**PDIA3 Protein disulfide-isomerase in Sus scrofa**

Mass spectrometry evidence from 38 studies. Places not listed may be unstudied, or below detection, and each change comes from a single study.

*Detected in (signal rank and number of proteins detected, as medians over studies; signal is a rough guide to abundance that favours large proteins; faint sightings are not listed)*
- pituitary gland	#21 of 6400 (1 study)
- endometrium	#20 of 5100 (1 study)
- peripheral blood mononuclear cells	#16 of 2800 (1 study)
- anterior pituitary cells	#28 of 6400 (1 study)
- IPEC-J2 cells	#16 of 2000 (1 study)
- oocytes	#16 of 1700 (1 study)
- pancreas	#32 of 6500 (2 studies, 30 to 34)
- IPEC-J2 cells (Sus scrofa with Salmonella enterica)	#24 of 2100 (1 study)
- distal colon	#36 of 3200 (1 study)
- pancreatic ductal organoids	#59 of 8300 (1 study)
- cecum	#40 of 3500 (1 study)
- liver	#42 of 3700 (2 studies, 10 to 73)
- jejunum (Sus scrofa domesticus with Porcine epidemic diarrhea virus)	#28 of 1300 (1 study)
- jejunum	#48 of 3500 (1 study)
- airway leukocytes	#41 of 2400 (1 study)
- lung	#46 of 2800 (2 studies, 8 to 85)
- granulosa cells	#54 of 3100 (1 study)
- ileum	#56 of 3300 (1 study)
- jejunum	#36 of 1300 (1 study)
- lung	#66 of 4200 (2 studies, 60 to 73)
- lung lower lobe	#63 of 3200 (1 study)
- left atrium	#81 of 5200 (1 study)
- duodenum	#67 of 3500 (1 study)
- stomach pylorus	#63 of 3000 (1 study)
- right atrium	#89 of 5200 (1 study)
- lung upper lobe	#69 of 2900 (1 study)
- proximal colon	#76 of 3500 (1 study)
- right ventricle	#110 of 5000 (1 study)
- kidney	#91 of 3300 (1 study)
- left ventricle	#110 of 5000 (1 study)
- glomerulus	#74 of 1400 (1 study)
- stomach fundus	#100 of 2400 (1 study)
- breast	#110 of 2200 (1 study)
- cerebral cortex	#160 of 4600 (1 study)
- longissimus dorsi muscle	#190 of 5100 (1 study)
- caudate nucleus	#190 of 5100 (1 study)
- heart left ventricle	#240 of 2400 (2 studies, 220 to 260)
- articular cartilage	#110 of 520 (1 study)
- artery	#260 of 2100 (1 study)
- heart	#350 of 2400 (1 study)
- blood plasma	#230 of 1000 (1 study)
- skeletal muscle	#220 of 780 (1 study)
- skeletal muscle	#390 of 1900 (2 studies, 280 to 490)
- fermented sausage (Sus scrofa with Lactococcus lactis)	#420 of 1900 (1 study)
- cerebrospinal fluid	#400 of 740 (1 study)
- sperm	#1000 of 1800 (1 study)

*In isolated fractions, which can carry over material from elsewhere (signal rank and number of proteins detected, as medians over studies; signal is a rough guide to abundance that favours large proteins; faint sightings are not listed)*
- liver, microsomes	#10 of 1800 (1 study)
- liver, microsomes	#25 of 1600 (1 study)
- artery, decellularized extracellular matrix	#170 of 2400 (1 study)
- gastric parietal cells, stimulation-associated vesicles	#190 of 2400 (1 study)
- kidney, cytosol	#220 of 1600 (1 study)
- liver, cytosol	#220 of 1300 (1 study)
- gastric parietal cells, tubulovesicles	#350 of 2400 (1 study)
- blood plasma, depleted of abundant proteins	#270 of 1100 (1 study)

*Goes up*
- Duchenne muscular dystrophy model (DMD exon 52 deletion) vs wild type, in skeletal muscle (tibialis cranialis) of 3.5-month-old pigs: 1.9x (n=3)